# Rattus norvegicus Nipsnap1 Nipsnap homolog 1

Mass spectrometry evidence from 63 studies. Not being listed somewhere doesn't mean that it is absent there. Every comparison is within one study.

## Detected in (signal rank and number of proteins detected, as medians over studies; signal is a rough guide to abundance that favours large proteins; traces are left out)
- primary hepatocytes: rank 76 of 2200 (1 study)
- cerebellar white matter: rank 210 of 4900 (1 study)
- kidney: rank 240 of 6200 (4 studies, 150 to 730)
- liver: rank 190 of 3500 (8 studies, middle half 140 to 250)
- cerebellum molecular layer: rank 250 of 5100 (1 study)
- frontal cortex: rank 360 of 5800 (2 studies, 220 to 500)
- cerebral cortex: rank 300 of 3900 (1 study)
- medial amygdala: rank 330 of 4500 (1 study)
- spinal cord: rank 490 of 6700 (2 studies, 420 to 560)
- brain: rank 360 of 3300 (5 studies, 250 to 780)
- kidney tubules: rank 480 of 5900 (1 study)
- nucleus accumbens: rank 490 of 5900 (2 studies, 470 to 500)
- cortical neurons: rank 440 of 4700 (1 study)
- hippocampus: rank 440 of 4200 (10 studies, middle half 350 to 650)
- neocortex: rank 440 of 3300 (1 study)
- ovary: rank 410 of 2400 (1 study)
- INS-1E cells: rank 910 of 10000 (1 study)
- spinal dorsal horn: rank 380 of 1700 (1 study)
- glomerulus: rank 1000 of 6200 (1 study)
- visual cortex: rank 590 of 1900 (1 study)
- liver microtissues: rank 470 of 880 (1 study)
- R28 cells: rank 1100 of 4200 (1 study)
- cultured neuronal cells: rank 1300 of 6300 (1 study)
- atrial cardiomyocytes: rank 1200 of 4400 (1 study)
- cardiomyocytes: rank 1400 of 5500 (1 study)
- trigeminal ganglion: rank 1400 of 4800 (1 study)
- Sertoli cells: rank 1600 of 4400 (1 study)
- cochlea: rank 1100 of 2000 (1 study)
- INS-1 cells: rank 1800 of 5000 (1 study)
- neurointermediate lobe of pituitary: rank 2200 of 7400 (2 studies, 2100 to 2400)
- bone marrow mesenchymal stromal cells: rank 2300 of 7300 (1 study)
- heart primordium: rank 2300 of 7200 (1 study)
- testis: rank 1800 of 4400 (2 studies, 1400 to 2300)
- primitive heart tube: rank 2400 of 7100 (1 study)
- PC12 cells: rank 1800 of 3700 (2 studies, 1600 to 2100)
- cardiac fibroblasts: rank 1600 of 2800 (1 study)
- medial prefrontal cortex: rank 2300 of 4500 (1 study)
- spermatocytes: rank 2400 of 4300 (1 study)
- NR8383 cells: rank 2800 of 6000 (1 study)
- oligodendrocyte precursor cells: rank 2300 of 3400 (1 study)
- spermatids: rank 2900 of 4200 (1 study)

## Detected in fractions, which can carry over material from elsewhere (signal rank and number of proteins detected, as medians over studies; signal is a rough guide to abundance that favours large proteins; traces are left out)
- kidney, mitochondria: rank 66 of 810 (1 study)
- frontal cortex, synaptosomes: rank 320 of 6700 (1 study)
- INS-1E cells, nucleus: rank 440 of 9300 (1 study)
- INS-1E cells, membranes: rank 570 of 9300 (1 study)
- striatum, membranes: rank 360 of 2400 (1 study)
- hippocampus, synaptosomes: rank 340 of 2100 (1 study)
- hippocampus, synaptoneurosomes: rank 610 of 3800 (1 study)
- liver, microsomes: rank 1200 of 5400 (1 study)

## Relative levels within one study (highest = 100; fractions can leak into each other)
- kidney 100, testis 5
- liver 100, kidney 85, brain 48, testis 8
- fractions of INS-1E cells: nucleus 100, membranes 47, whole 27, cytoplasm 1

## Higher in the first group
- angiotumoroids of primary rat breast tumor cells co-cultured with adipose-derived microvascular fragments in low-attachment culture vs spheroids of primary rat breast tumor cells grown in low-attachment culture | angiotumoroid (tumor cells plus microvascular fragments) vs tumor cell spheroid | 1.6-fold (n=4)
- neonatal rat ventricular myocytes in culture | Tbx18 transduction vs GFP transduction | 1.4-fold (n=5)

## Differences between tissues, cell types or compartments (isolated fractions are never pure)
- Rattus norvegicus | brain vs liver | 1.9-fold lower (n=3)
- Rattus norvegicus | cardiac fibroblasts vs cardiomyocytes | 1.7-fold higher (n=3)
- Rattus norvegicus INS-1E cells | cytoplasm vs total lysate | 40-fold lower (n=3)
- Rattus norvegicus INS-1E cells | nucleus vs total lysate | 3.6-fold higher (n=3)
- Rattus norvegicus | tubules vs glomeruli, after ex vivo perifusion | 4.2-fold higher (n=3)
- Rattus norvegicus | testis vs kidney | 18-fold lower (n=4)
- Rattus norvegicus | testis vs liver | 11-fold lower (n=3)